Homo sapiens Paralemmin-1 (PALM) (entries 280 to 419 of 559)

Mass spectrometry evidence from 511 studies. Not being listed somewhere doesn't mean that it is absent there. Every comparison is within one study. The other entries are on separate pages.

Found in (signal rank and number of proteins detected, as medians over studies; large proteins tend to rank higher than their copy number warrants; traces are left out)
  D283 Med cells  rank 6500 of 9600 (1 study)

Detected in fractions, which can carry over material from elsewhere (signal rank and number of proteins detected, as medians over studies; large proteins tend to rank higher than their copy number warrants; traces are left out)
  hippocampus, lysis buffer extract  rank 39 of 4300 (1 study)
  hippocampus, RIPA buffer extract  rank 60 of 4200 (1 study)
  prefrontal cortex, extracellular vesicles  rank 55 of 820 (1 study)
  hippocampus, extracellular vesicles  rank 62 of 870 (1 study)
  caudate nucleus, extracellular vesicles  rank 77 of 840 (1 study)
  lens, urea-insoluble fraction  rank 65 of 400 (1 study)
  iPSC-derived motor neurons, synaptosomes  rank 220 of 3300 (1 study)
  iPSC-derived astrocytes, extracellular vesicles  rank 270 of 3600 (1 study)
  SH-SY5Y cells, plasma membrane  rank 320 of 4600 (1 study)
  cerebral cortex, synaptosomes  rank 140 of 840 (1 study)
  spinal cord, synaptoneurosomes  rank 380 of 5500 (1 study)
  cerebral cortex, synaptoneurosomes  rank 390 of 5400 (1 study)
  NBL-S cells, plasma membrane  rank 380 of 4800 (1 study)
  NGP cells, plasma membrane  rank 400 of 5500 (1 study)
  frontal cortex, aggregate-depleted supernatant  rank 210 of 1500 (1 study)
  cerebral cortex, microvessels  rank 430 of 6100 (1 study)
  brain, total lysate  rank 180 of 1100 (1 study)
  NLF cells, plasma membrane  rank 420 of 4300 (1 study)
  frontal cortex, sarkosyl-insoluble fraction  rank 240 of 1400 (2 studies, 51 to 430)
  white matter, extracellular vesicles  rank 380 of 3500 (1 study)
  neuroblastoma xenograft, plasma membrane  rank 440 of 4300 (1 study)
  iPSC-derived astrocytes, extracellular vesicles (Homo sapiens with JC polyomavirus)  rank 420 of 3600 (1 study)
  brain, sarkosyl-insoluble fraction  rank 360 of 2500 (1 study)
  glioma cells, extracellular vesicles  rank 250 of 980 (1 study)
  retina, RIPA buffer extract  rank 650 of 4600 (1 study)
  retina, lysis buffer extract  rank 700 of 4400 (1 study)
  brain white matter, myelin  rank 720 of 4600 (1 study)
  SK-N-AS cells, plasma membrane  rank 720 of 4400 (1 study)
  middle frontal gyrus, membranes  rank 450 of 1700 (1 study)
  iPSC-derived astrocytes, culture medium  rank 620 of 3100 (1 study)
  HEK293T cells, extracellular vesicles  rank 780 of 4200 (1 study)
  NB-EBC1 cells, plasma membrane  rank 880 of 5000 (1 study)
  LAPC-4 cells, extracellular vesicles  rank 960 of 5600 (1 study)
  A549 cells, early endosomes (Homo sapiens with Influenza A virus)  rank 1400 of 7400 (1 study)
  SK-N-BE(2)-C cells, plasma membrane  rank 1200 of 4900 (1 study)
  A549 cells, late endosomes (Homo sapiens with Influenza A virus)  rank 1400 of 7200 (1 study)
  angular gyrus, Sarkosyl-soluble fraction  rank 1100 of 4000 (1 study)
  HCT116 cells, membranes  rank 1100 of 3800 (1 study)
  IMR-5 cells, plasma membrane  rank 1200 of 4500 (1 study)
  angular gyrus, sarkosyl-insoluble fraction  rank 2100 of 7500 (1 study)

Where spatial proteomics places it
  plasma membrane  U2OS cells, MRC-5 cells, HCC827 cells, NCI-H322 cells, HEK293 cells, THP-1 cells, iNeurons
  cytoplasm (UniProt gives cell membrane and cell projection)  MRC-5 cells, fibroblasts

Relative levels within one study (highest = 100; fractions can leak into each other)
  bone cancer cell lines 100, autonomic ganglia cancer cell lines 89, soft tissue cancer cell lines 84, endometrium cancer cell lines 76, down to thyroid cancer cells 13
  BT-549 cells 100, MCF7 cells 61, HCC1569 cells 48, LCC2 cells 44, down to HCC1954 cells 22
  MDA-MB-157 cells 100, MCF7 cells 37, CAL-51 cells 34, HCC1419 cells 29, down to HCC38 cells 18
  BT-549 cells 100, HCC1937 cells 29, HCC1599 cells 27, SUM185PE cells 20, down to MDA-MB-453 cells 11
  cortical neurons 100, neural progenitor cells 41
  embryoid bodies 100, foreskin fibroblasts 67, induced pluripotent stem cells 33
  embryoid bodies 100, foreskin fibroblasts 53, embryonic stem cells 52
  embryoid bodies 100, foreskin fibroblasts 54, embryonic stem cells 52
  RCH-ACV cells 100, REH cells 83, ALL-PO cells 79, SUP-B15 cells 72, down to MOLT-4 cells 6
  KYSE-270 cells 100, COR-L24 cells 97
  Caco-2 cells membranes 100
  skull 100, vertebra 47, pelvis 41
  adipocytes 100, white adipose tissue 83, stromal vascular fraction 26
  SNU-182 cells 100, Hep3B cells 39, PH5CH hepatocytes 34, HepG2 cells 26, down to PLC/PRF/5 cells 1
  SNU-182 cells 100, Hep3B cells 39, PH5CH cells 34, HepG2 cells 26, down to PLC/PRF/5 cells 1
  BT-549 cells 100, MCF10A cells 8, MDA-MB-231 cells 4
  fractions of HEK293T cells: SEC61b-positive ER membrane vesicles 100, microsomes 37, whole 24

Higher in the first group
  human acute myeloid leukaemia cells | TGS1 knockdown vs control shRNA | 1.8-fold (n=3)
  chromatin fraction of human BLaER1 cells | 24 h after induction vs uninduced, both DMSO vehicle | 3.1-fold (n=3)
  human BT-549 breast cancer cells vs human MCF-10A breast epithelial cells | BT-549 triple-negative breast cancer cells vs non-tumorigenic MCF-10A cells | 13-fold (n=9)
  human clear cell renal cell carcinoma (ccRCC) cell line cells | STBD1 siRNA knockdown vs control siRNA | 1.8-fold (n=3)
  human cerebral organoids derived from stem cells | day 25 vs day 0 of differentiation | 1.5-fold (n=4)
  human cerebral organoids derived from stem cells | day 43 vs day 0 of differentiation | 1.6-fold (n=4)
  human cerebral organoids derived from stem cells | day 70 vs day 0 of differentiation | 1.8-fold (n=4)
  human cerebral organoids derived from stem cells | day 120 vs day 0 of differentiation | 1.7-fold (n=4)
  human CHLA-10 Ewing sarcoma cells with doxycycline-inducible EWSR1-FLI1 shRNA | doxycycline-induced EWSR1-FLI1 knockdown vs untreated | 2.2-fold (n=3)
  cortical neurons differentiated from human induced pluripotent stem cells vs neural progenitor cells differentiated from human induced pluripotent stem cells | neurons vs neural progenitor cells | 2-fold (n=6)
  10-week cortical organoids differentiated from human induced pluripotent stem cells vs human induced pluripotent stem cells (UCLiOO017-A-1 line) | cortical organoids (IDMA medium) vs undifferentiated iPSCs | quantified only in IDMA organoid (n=3)
  10-week cortical organoids differentiated from human induced pluripotent stem cells vs human induced pluripotent stem cells (UCLiOO017-A-1 line) | cortical organoids (BrainPhys medium) vs undifferentiated iPSCs | quantified only in BrainPhys organoid (n=3)
  human neural stem cells differentiated in culture for 14 days vs human neural stem cells in culture | 14 days of differentiation (PBS) vs undifferentiated | 6.8-fold (n=3)
  human neocortex-derived neuroepithelial stem cell cultures | 120 days of differentiation vs undifferentiated stem cells | 3.9-fold (n=2)
  embryoid bodies differentiated from human hi12 iPSCs vs human hi12 induced pluripotent stem cells | embryoid bodies vs iPSCs | 3-fold (n=3)
  embryoid bodies differentiated from human H9 embryonic stem cells vs human H9 embryonic stem cells | embryoid body differentiation vs undifferentiated stem cells | 1.9-fold (n=3)
  embryoid bodies differentiated from human HS980 embryonic stem cells vs human HS980 embryonic stem cells | embryoid body differentiation vs undifferentiated stem cells | 1.9-fold (n=3)
  human EW-3 Ewing sarcoma cells with doxycycline-inducible EWSR1-ERG shRNA | doxycycline-induced EWSR1-ERG knockdown vs untreated | 1.7-fold (n=3)
  microdissected parenchymal regions of pancreas from pancreatic ductal adenocarcinoma patients | neoplastic parenchyma vs histologically healthy acinar parenchyma | 9.9-fold (n=9)
  human GSC456 glioblastoma stem cells | YRDC knockdown vs control knockdown, both in high threonine medium | 1.3-fold (n=4)
  human HCC827 lung adenocarcinoma cells | gefitinib-resistant HCC827/GR vs parental HCC827 | quantified only in GR resistant (n=3)
  human HEK293 cells | FLAG-UPF3A overexpression vs wild type | quantified only in UPF3A overexpression (n=4)
  human HEK293 cells | COX6B1 knockout vs wild type | 1.6-fold (n=3)
  human HEK293 cells | ATP5F1B knockout vs wild type | 1.7-fold (n=3)
  human HEK293 cells | SDHA knockout vs control | 1.7-fold (n=3)
  human HEK293T cells | chronic heat stress 39 °C for 4 days vs 37 °C, wild type | 1.6-fold (n=3)
  human HEK293T cells | chronic heat stress 39 °C for 4 days vs 37 °C, Hsp90α knockout | 1.6-fold (n=3)
  human HEK293T cells | chronic heat stress 39 °C for 4 days vs 37 °C, Hsp90β knockout | 2.2-fold (n=3)
  human HEK293T cells | cPDS vs untreated | 1.7-fold (n=5)
  human HEK293T cells | miR-34a vs negative control siRNA | 1.4-fold (n=5)
  human HEK293T cells | abasic-modified miR-34a vs negative control siRNA | 1.4-fold (n=5)
  immature hepatocytes (day 16 of differentiation) derived from human embryonic stem cells | HNF4A DNA-binding domain deletion vs wild type, at day 16 | quantified only in Day 16 DBD mutant (n=4)
  proliferative early-passage human IMR90 lung fibroblasts | serum starvation (0.01% FBS, 1 day) vs complete medium | 2.9-fold (n=3)
  induced hepatocytes differentiated from human iPSCs in culture vs human induced pluripotent stem cells | induced hepatocytes vs iPSCs, both control | 1.6-fold (n=5)
  human hiPSC-derived Ngn2-induced neurons vs human hiPSCs | Ngn2-induced neurons (18 days) vs hiPSCs | 7.3-fold (n=2)
  human iPSC-derived NGN2-induced glutamatergic neurons | differentiation time point 10 vs time point 1 | 8.2-fold (n=2)
  H9 human embryonic stem cells differentiating into induced neurons by NGN2 induction | day 1 vs day 0 of neuronal differentiation | 1.7-fold (n=2)
  H9 human embryonic stem cells differentiating into induced neurons by NGN2 induction | day 2 vs day 0 of neuronal differentiation | 4.2-fold (n=2)
  H9 human embryonic stem cells differentiating into induced neurons by NGN2 induction | day 4 vs day 0 of neuronal differentiation | 6.3-fold (n=2)
  H9 human embryonic stem cells differentiating into induced neurons by NGN2 induction | day 6 vs day 0 of neuronal differentiation | 7.3-fold (n=2); this study has 3 more such comparisons
  human iPSC-derived cells carrying doxycycline-inducible NGN2, cultured feeder-free | day 7 of neuronal induction vs undifferentiated iPSCs | 43-fold (n=3)
  human iPSC-derived cells carrying doxycycline-inducible NGN2, cultured feeder-free | day 14 of neuronal induction vs undifferentiated iPSCs | 47-fold (n=3)
  human iPSC-derived cardiomyocytes | day 60 vs day 5 of maturation, wild type | quantified only in WT day 60 flat (n=3)
  human induced pluripotent stem cells differentiated into keratinocytes in culture | day 17 of differentiation vs day 0 | 6.9-fold (n=5)
  human KOLF2.1J iPSCs differentiated into neurons in culture | day 3 of neuronal differentiation vs undifferentiated iPSCs | 22-fold (n=5)
  human KOLF2.1J iPSCs differentiated into neurons in culture | day 7 of neuronal differentiation vs undifferentiated iPSCs | 66-fold (n=5)
  human KOLF2.1J iPSCs differentiated into neurons in culture | day 10 of neuronal differentiation vs undifferentiated iPSCs | 89-fold (n=5)
  human KOLF2.1J iPSCs differentiated into neurons in culture | day 14 of neuronal differentiation vs undifferentiated iPSCs | 95-fold (n=5); this study has 2 more such comparisons
  human NGN3-inducible iPSC-derived neurons (NGN3m line) differentiated in culture | day 5 vs day 0 of doxycycline-induced NGN3 differentiation | quantified only in Day 5 (n=3)
  human NGN3-inducible iPSC-derived neurons (NGN3m line) differentiated in culture | day 5 vs day 3 of doxycycline-induced NGN3 differentiation | 19-fold (n=3)
  human Ff-I01 iPSCs differentiated into hepatocyte-like cells in 2D culture | day 4 of differentiation vs day 0 iPSCs | 5.1-fold (n=2)
  human Ff-I01 iPSCs differentiated into hepatocyte-like cells in 2D culture | day 7 of differentiation vs day 0 iPSCs | 5.4-fold (n=3)
  human Ff-I01 iPSCs differentiated into hepatocyte-like cells in 2D culture | day 9 of differentiation vs day 0 iPSCs | 5.6-fold (n=3)
  human Ff-I01 iPSCs differentiated into hepatocyte-like cells in 2D culture | day 11 of differentiation vs day 0 iPSCs | 5.1-fold (n=3); this study has 3 more such comparisons
  immortalized human KM155C25 skeletal muscle satellite cells | differentiation day 4 (96 h) vs proliferating myoblasts (day -1) | 1.5-fold (n=3)
  human LUHMES cells differentiated towards neurons in culture | day 15 of differentiation vs day 0, wild type | quantified only in WT day 15 (n=3)
  human MCF7 breast cancer cells | long-term estrogen-deprived (LTED) cells in their own estrogen-free medium vs parental cells in normal medium | 1.6-fold (n=3)
  human MCF7 breast cancer cells | long-term estrogen deprivation vs parental regular medium | 1.8-fold (n=3)
  human MDA-MB-231 breast cancer cells | palbociclib (7 days) vs DMSO, in serum-containing medium | 2.7-fold (n=2)
  human MDA-MB-231 breast cancer cells | palbociclib (7 days) vs DMSO, serum-free medium for the last 24 h | 2.1-fold (n=3)
  human MHH-ES-1 Ewing sarcoma cells with doxycycline-inducible EWSR1-FLI1 shRNA | doxycycline-induced EWSR1-FLI1 knockdown vs untreated | 4.5-fold (n=3)
  human iPSC-derived patterned motor neurons | differentiation time point 10 vs time point 1 | 7.7-fold (n=2)
  human NCI-H1944 lung adenocarcinoma cells | IFN-γ (48 h) vs no IFN-γ, both with negative control siRNA | 1.3-fold (n=3)
  human NCI-H1944 lung adenocarcinoma cells | IFN-γ (48 h) vs no IFN-γ, both with PTP4A1 siRNA | 1.3-fold (n=3)
  neural progenitor cells differentiated from human induced pluripotent stem cells vs human induced pluripotent stem cells | neural progenitor cells vs pluripotent stem cells | quantified only in NPC (n=6)
  human neuroblastoma cells | CREB knockdown vs control | 3.2-fold (n=3)
  human PANC-1 pancreatic cancer cells | RMC-7977 (168 h) vs DMSO | 2.3-fold (n=3)
  human PaTu-8902 pancreatic cancer cells | 5 uM brequinar (24 h) vs DMSO | 1.4-fold (n=3)
  human PaTu-8902 pancreatic cancer cells | 500 nM brequinar (7 days) vs DMSO | 1.4-fold (n=3)
  human PaTu-8902 pancreatic cancer cells | 5 uM brequinar (7 days) vs DMSO | 1.4-fold (n=3)
  human PaTu-8988T pancreatic cancer cells | 5 uM brequinar (24 h) vs DMSO | 1.3-fold (n=3)
  human POE Ewing sarcoma cells with doxycycline-inducible EWSR1-FLI1 shRNA | doxycycline-induced EWSR1-FLI1 knockdown vs untreated | 1.9-fold (n=3)
  human ReNcell neural stem cells differentiated into neurons | day 3 vs day 0 of neuronal induction, 2D culture | 3.8-fold (n=2)
  human ReNcell neural stem cells differentiated into neurons | day 8 vs day 0 of neuronal induction, 2D culture | 5.7-fold (n=2)
  human ReNcell neural stem cells differentiated into neurons | day 18 vs day 0 of neuronal induction, 2D culture | 3.9-fold (n=2)
  human ReNcell neural stem cells differentiated into neurons | day 3 vs day 0 of neuronal induction, 3D culture | 2.5-fold (n=2); this study has 2 more such comparisons
  human RH-1 Ewing sarcoma cells with doxycycline-inducible EWSR1-FLI1 shRNA | doxycycline-induced EWSR1-FLI1 knockdown vs untreated | 1.6-fold (n=3)
  human RPE1 cells arrested in G1 with palbociclib | palbociclib 6 days vs 2 days | 1.4-fold (n=3)
  human SEM B-cell acute lymphoblastic leukemia cells carrying an auxin-inducible degron on CTCF | CTCF degradation by IAA (48 h) vs untreated | 1.7-fold (n=3)
  human SH-SY5Y neuroblastoma cells | retinoic acid (7 days) vs vehicle | 1.9-fold (n=3)